ALDH6A1 Methylmalonate-semialdehyde/malonate-semialdehyde dehydrogenase [acylating], mitochondrial in Macaca mulatta

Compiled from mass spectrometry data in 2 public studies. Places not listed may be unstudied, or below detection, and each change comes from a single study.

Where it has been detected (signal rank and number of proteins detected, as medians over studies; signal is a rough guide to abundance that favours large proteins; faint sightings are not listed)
- liver  rank 87 of 4900 (1 study)
- pancreas  rank 160 of 5300 (1 study)
- adrenal gland  rank 200 of 7100 (1 study)
- stomach  rank 360 of 6600 (1 study)
- heart  rank 280 of 3300 (1 study)
- fallopian tube  rank 530 of 6400 (1 study)
- hypothalamus  rank 530 of 6100 (1 study)
- hippocampus  rank 600 of 5800 (1 study)
- ovary  rank 550 of 4400 (1 study)
- frontal pole  rank 650 of 6000 (1 study)
- supramarginal gyrus  rank 660 of 6200 (1 study)
- duodenum  rank 640 of 5900 (1 study)
- superior temporal gyrus  rank 660 of 6000 (1 study)
- pituitary gland  rank 750 of 7200 (1 study)
- thyroid gland  rank 640 of 5000 (1 study)
- thymus  rank 760 of 6800 (1 study)
- uterus  rank 640 of 4800 (1 study)
- skeletal muscle  rank 440 of 2000 (1 study)
- spleen  rank 840 of 6400 (1 study)
- carotid artery  rank 710 of 4500 (1 study)
- skin of back  rank 820 of 5300 (1 study)
- aortic arch  rank 800 of 4800 (1 study)
- cecum  rank 960 of 6500 (1 study)
- lung  rank 1000 of 6200 (1 study)
- ileocecum  rank 940 of 5300 (1 study)
- primary visual cortex  rank 480 of 1200 (1 study)
- entorhinal cortex  rank 510 of 1300 (1 study)
- femoral artery  rank 910 of 3500 (1 study)
- facial skin  rank 930 of 3400 (1 study)
- dorsolateral prefrontal cortex  rank 550 of 1100 (1 study)
- femoral vein  rank 1100 of 3300 (1 study)